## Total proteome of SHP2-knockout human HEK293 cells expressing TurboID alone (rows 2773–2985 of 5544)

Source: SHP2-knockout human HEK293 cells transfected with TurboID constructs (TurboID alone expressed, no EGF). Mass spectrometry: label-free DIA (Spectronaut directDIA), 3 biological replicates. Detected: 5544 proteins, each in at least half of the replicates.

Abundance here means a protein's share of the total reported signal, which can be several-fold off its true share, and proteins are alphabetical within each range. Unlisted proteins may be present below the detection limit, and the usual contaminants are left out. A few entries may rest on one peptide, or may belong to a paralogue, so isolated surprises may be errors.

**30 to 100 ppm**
gene_name	protein_id	name
AATF	Q9NY61	Protein AATF
ABAT	P80404	4-aminobutyrate aminotransferase, mitochondrial
ALG6	Q9Y672	Dolichyl pyrophosphate Man9GlcNAc2 alpha-1,3-glucosyltransferase
ARHGEF7	B1ALK7	Rho guanine nucleotide exchange factor 7
BLOC1S1	P78537	Biogenesis of lysosome-related organelles complex 1 subunit 1
BMS1	Q14692	Ribosome biogenesis protein BMS1 homolog
BOD1L1	Q8NFC6	Biorientation of chromosomes in cell division protein 1-like 1
CCDC12	Q8WUD4	Coiled-coil domain-containing protein 12
CNBP	P62633	CCHC-type zinc finger nucleic acid binding protein
CTCF	P49711	Transcriptional repressor CTCF
EHHADH	Q08426	Peroxisomal bifunctional enzyme
EPN3	Q9H201	Epsin-3
EXOC1	Q9NV70	Exocyst complex component 1
FOXRED1	Q96CU9	FAD-dependent oxidoreductase domain-containing protein 1
GPR89A/GPR89B	B7ZAQ6	Golgi pH regulator A
GPX4	P36969	Phospholipid hydroperoxide glutathione peroxidase GPX4
IPO4	Q8TEX9	Importin-4
KRTCAP2	Q8N6L1	Dolichyl-diphosphooligosaccharide--protein glycosyltransferase subunit KCP2
LAMTOR4	Q0VGL1	Ragulator complex protein LAMTOR4
MAPK14	Q16539	Mitogen-activated protein kinase 14
MFF	Q9GZY8	Mitochondrial fission factor
MFGE8	Q08431	Lactadherin
MLST8	Q9BVC4	Target of rapamycin complex subunit LST8
MPP2	Q14168	MAGUK p55 subfamily member 2
MRPL55	Q7Z7F7	Large ribosomal subunit protein mL55
NAA16	Q6N069	N-alpha-acetyltransferase 16, NatA auxiliary subunit
NAA25	Q14CX7	N-alpha-acetyltransferase 25, NatB auxiliary subunit
NBN	O60934	Nibrin
NQO1	P15559	NAD(P)H dehydrogenase [quinone] 1
NSD2	O96028	Histone-lysine N-methyltransferase NSD2
NT5C3A	Q9H0P0	Cytosolic 5'-nucleotidase 3A
PDIA5	Q14554	Protein disulfide-isomerase A5
PHC2	Q8IXK0	Polyhomeotic-like protein 2
PLGRKT	Q9HBL7	Plasminogen receptor (KT)
RBBP9	O75884	Serine hydrolase RBBP9
RING1	Q06587	E3 ubiquitin-protein ligase RING1
RRAGA	Q7L523	Ras-related GTP-binding protein A
SBF1	O95248	Myotubularin-related protein 5
SCYL2	Q6P3W7	SCY1-like protein 2
SELENOH	Q8IZQ5	Selenoprotein H
SKP1	P63208	S-phase kinase-associated protein 1
SLC12A4	Q9UP95	Solute carrier family 12 member 4
STOM	P27105	Stomatin
SURF2	Q15527	Surfeit locus protein 2
THOC7	Q6I9Y2	THO complex subunit 7
TIMELESS	Q9UNS1	Protein timeless homolog
TMEM38B	Q9NVV0	Trimeric intracellular cation channel type B
TPRKB	Q9Y3C4	EKC/KEOPS complex subunit TPRKB
TUBGCP3	Q96CW5	Gamma-tubulin complex component 3
TXNRD2	Q9NNW7	Thioredoxin reductase 2, mitochondrial
UFSP2	Q9NUQ7	Ufm1-specific protease 2
YIPF5	Q969M3	Protein YIPF5
ZNF787	Q6DD87	Zinc finger protein 787

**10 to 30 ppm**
symbol	accession	name
AAR2	Q9Y312	Protein AAR2 homolog
ABRACL	Q9P1F3	Costars family protein ABRACL
ACBD5	B7Z2R7	Acyl-CoA-binding domain-containing protein 5
AKAP17A	Q02040	A-kinase anchor protein 17A
ALDH1L2	Q3SY69	Mitochondrial 10-formyltetrahydrofolate dehydrogenase
ALG9	Q9H6U8	Alpha-1,2-mannosyltransferase ALG9
AP1S1	P61966	AP-1 complex subunit sigma-1A
ARID3A	Q99856	AT-rich interactive domain-containing protein 3A
ARIH2	O95376	E3 ubiquitin-protein ligase ARIH2
ATP2B4	P23634	Plasma membrane calcium-transporting ATPase 4
ATP6V0C	P27449	V-type proton ATPase 16 kDa proteolipid subunit c
ATRN	O75882	Attractin
BDH2	Q9BUT1	Dehydrogenase/reductase SDR family member 6
BLOC1S5	Q8TDH9	Biogenesis of lysosome-related organelles complex 1 subunit 5
BOP1	Q14137	Ribosome biogenesis protein BOP1
CA8	P35219	Carbonic anhydrase-related protein
CAMSAP3	Q9P1Y5	Calmodulin-regulated spectrin-associated protein 3
CBFB	Q13951	Core-binding factor subunit beta
CBX1	P83916	Chromobox protein homolog 1
CCDC25	Q86WR0	Coiled-coil domain-containing protein 25
CCNK	O75909	Cyclin-K
CD9	P21926	CD9 antigen
CDKN2A	P42771	Cyclin-dependent kinase inhibitor 2A
CELSR1	Q9NYQ6	Cadherin EGF LAG seven-pass G-type receptor 1
CEP41	Q9BYV8	Centrosomal protein of 41 kDa
CETN3	O15182	Centrin-3
CFAP20	Q9Y6A4	Cilia- and flagella-associated protein 20
CGGBP1	Q9UFW8	CGG triplet repeat-binding protein 1
CHDH	Q8NE62	Choline dehydrogenase, mitochondrial
CNOT11	Q9UKZ1	CCR4-NOT transcription complex subunit 11
COPE	O14579	Coatomer subunit epsilon
CORO7-PAM16	A0A0A6YYL4	Coronin
CPNE2	Q96FN4	Copine-2
CPSF4	O95639	Cleavage and polyadenylation specificity factor subunit 4
CSRP2	Q16527	Cysteine and glycine-rich protein 2
DCK	P27707	Deoxycytidine kinase
DCTN3	O75935	Dynactin subunit 3
DHX38	Q92620	Pre-mRNA-splicing factor ATP-dependent RNA helicase PRP16
DHX8	Q14562	ATP-dependent RNA helicase DHX8
DIP2B	Q9P265	Disco-interacting protein 2 homolog B
DPF2	Q92785	Zinc finger protein ubi-d4
DPP9	Q86TI2	Dipeptidyl peptidase 9
DPY19L1	A0A1B0GW05	Probable C-mannosyltransferase DPY19L1
ELMO2	Q96JJ3	Engulfment and cell motility protein 2
ELOC	Q15369	Elongin-C
ERCC2	P18074	General transcription and DNA repair factor IIH helicase subunit XPD
ERLEC1	Q96DZ1	Endoplasmic reticulum lectin 1
FHL2	Q14192	Four and a half LIM domains protein 2
FKBP15	Q5T1M5	FK506-binding protein 15
FNTA	P49354	Protein farnesyltransferase/geranylgeranyltransferase type-1 subunit alpha
FUNDC2	Q9BWH2	FUN14 domain-containing protein 2
GALNT7	Q86SF2	N-acetylgalactosaminyltransferase 7
GEMIN4	P57678	Gem-associated protein 4
GNAQ	P50148	Guanine nucleotide-binding protein G(q) subunit alpha
GOLGA2	Q08379	Golgin subfamily A member 2
GOLGA5	Q8TBA6	Golgin subfamily A member 5
GOSR2	O14653	Golgi SNAP receptor complex member 2
GTF2H1	P32780	General transcription factor IIH subunit 1
HEATR3	Q7Z4Q2	HEAT repeat-containing protein 3
HIKESHI	Q53FT3	Protein Hikeshi
HMGN2	P05204	Non-histone chromosomal protein HMG-17
HTRA2	O43464	Serine protease HTRA2, mitochondrial
IFT74	Q96LB3	Intraflagellar transport protein 74 homolog
INSR	P06213	Insulin receptor
IRAK1	P51617	Interleukin-1 receptor-associated kinase 1
KATNB1	Q9BVA0	Katanin p80 WD40 repeat-containing subunit B1
KIF23	Q02241	Kinesin-like protein KIF23
LMAN2L	Q9H0V9	VIP36-like protein
LRRFIP1	Q32MZ4	Leucine-rich repeat flightless-interacting protein 1
LUZP1	Q86V48	Leucine zipper protein 1
LZTFL1	Q9NQ48	Leucine zipper transcription factor-like protein 1
MAD1L1	Q9Y6D9	Mitotic spindle assembly checkpoint protein MAD1
MAN1B1	Q9UKM7	Endoplasmic reticulum mannosyl-oligosaccharide 1,2-alpha-mannosidase
MAP1LC3B2/MAP1LC3B	A6NCE7	Microtubule-associated protein 1 light chain 3 beta 2
MAP2K3	P46734	Dual specificity mitogen-activated protein kinase kinase 3
MAP7D2	Q96T17	MAP7 domain-containing protein 2
MBD3	O95983	Methyl-CpG-binding domain protein 3
MED15	Q96RN5	Mediator of RNA polymerase II transcription subunit 15
MMS19	Q96T76	MMS19 nucleotide excision repair protein homolog
MPRIP	Q6WCQ1	Myosin phosphatase Rho-interacting protein
MRC2	Q9UBG0	C-type mannose receptor 2
MRPS24	Q96EL2	Small ribosomal subunit protein uS3m
MT-ND3	P03897	NADH-ubiquinone oxidoreductase chain 3
MTMR1	Q13613	Phosphatidylinositol-3-phosphate phosphatase MTMR1
MYADM	Q96S97	Myeloid-associated differentiation marker
NAGK	Q9UJ70	N-acetyl-D-glucosamine kinase
NCAPH2	Q6IBW4	Condensin-2 complex subunit H2
NCOA5	Q9HCD5	Nuclear receptor coactivator 5
NEDD1	Q8NHV4	Protein NEDD1
NLN	Q9BYT8	Neurolysin, mitochondrial
NPC2	P61916	NPC intracellular cholesterol transporter 2
NUMA1	A0A087WY61	Nuclear mitotic apparatus protein 1
OAS3	Q9Y6K5	2'-5'-oligoadenylate synthase 3
OGA	O60502	Protein O-GlcNAcase
OSBPL8	Q9BZF1	Oxysterol-binding protein-related protein 8
PANK4	Q9NVE7	4'-phosphopantetheine phosphatase
PBX1	P40424	Pre-B-cell leukemia transcription factor 1
PCCA	P05165	Propionyl-CoA carboxylase alpha chain, mitochondrial
PELO	Q9BRX2	Protein pelota homolog
PI4KA	P42356	Phosphatidylinositol 4-kinase alpha
PIH1D1	Q9NWS0	PIH1 domain-containing protein 1
PIK3C2A	O00443	Phosphatidylinositol 4-phosphate 3-kinase C2 domain-containing subunit alpha
PKN1	Q16512	Serine/threonine-protein kinase N1
PLPBP	O94903	Pyridoxal phosphate homeostasis protein
PLS1	Q14651	Plastin-1
PNKD	Q8N490	Probable thioesterase PNKD
POLR1F	Q3B726	DNA-directed RNA polymerase I subunit RPA43
PPM1B	O75688	Protein phosphatase 1B
PPP1R18	Q6NYC8	Phostensin
PPP1R9B	Q96SB3	Neurabin-2
PPP4R3A	Q6IN85	Serine/threonine-protein phosphatase 4 regulatory subunit 3A
PPT2	A0A0G2JH76	\HCG1999928, isoform CRA_a
PRPS2	P11908	Ribose-phosphate pyrophosphokinase 2
PSMG2	Q969U7	Proteasome assembly chaperone 2
PTPN13	Q12923	Tyrosine-protein phosphatase non-receptor type 13
PUDP	Q08623	Pseudouridine-5'-phosphatase
PVR	P15151	Poliovirus receptor
RAB5A	P20339	Ras-related protein Rab-5A
RBPJ	Q06330	Recombining binding protein suppressor of hairless
REPIN1	Q9BWE0	DNA-binding protein REPIN1
RP2	O75695	Protein XRP2
RPL36AL	Q969Q0	Ribosomal protein eL42-like
RTF1	Q92541	RNA polymerase-associated protein RTF1 homolog
RYBP	Q8N488	RING1 and YY1-binding protein
SAAL1	Q96ER3	Protein SAAL1
SCD5	Q86SK9	Stearoyl-CoA desaturase 5
SDSL	Q96GA7	Serine dehydratase-like
SEC14L2	O76054	SEC14-like protein 2
SLC12A7	Q9Y666	Solute carrier family 12 member 7
SLC27A4	Q6P1M0	Long-chain fatty acid transport protein 4
SLC38A9	Q8NBW4	Neutral amino acid transporter 9
SLC41A3	Q96GZ6	Solute carrier family 41 member 3
SLTM	Q9NWH9	SAFB-like transcription modulator
SMARCA1	P28370	SWI/SNF-related matrix-associated actin-dependent regulator of chromatin subfamily A member 1
SNRNP27	Q8WVK2	U4/U6.U5 small nuclear ribonucleoprotein 27 kDa protein
SPEN	Q96T58	Msx2-interacting protein
SPTLC2	O15270	Serine palmitoyltransferase 2
SRSF10	O75494	Serine/arginine-rich splicing factor 10
STEAP3	Q658P3	Metalloreductase STEAP3
STRN3	Q13033	Striatin-3
SYNE2	Q8WXH0	Nesprin-2
THUMPD3	Q9BV44	tRNA (guanine(6)-N(2))-methyltransferase THUMP3
TMA16	Q96EY4	Translation machinery-associated protein 16
TMEM160	Q9NX00	Transmembrane protein 160
TMEM201	Q5SNT2	Transmembrane protein 201
TPD52L1	Q16890	Tumor protein D53
UBAC2	Q8NBM4	Ubiquitin-associated domain-containing protein 2
UPF2	Q9HAU5	Regulator of nonsense transcripts 2
UQCR11	O14957	Cytochrome b-c1 complex subunit 10
USP34	Q70CQ2	Ubiquitin carboxyl-terminal hydrolase 34
UTRN	P46939	Utrophin
VEZF1	Q14119	Vascular endothelial zinc finger 1
VKORC1	Q9BQB6	Vitamin K epoxide reductase complex subunit 1
VWA8	A3KMH1	von Willebrand factor A domain-containing protein 8
WARS2	Q9UGM6	Tryptophan--tRNA ligase, mitochondrial
WBP2	Q969T9	WW domain-binding protein 2
XPC	Q01831	DNA repair protein complementing XP-C cells
ZBTB33	Q86T24	Transcriptional regulator Kaiso
ZMYND8	H7C4X9	Protein kinase C-binding protein 1
ZNF512B	Q96KM6	Zinc finger protein 512B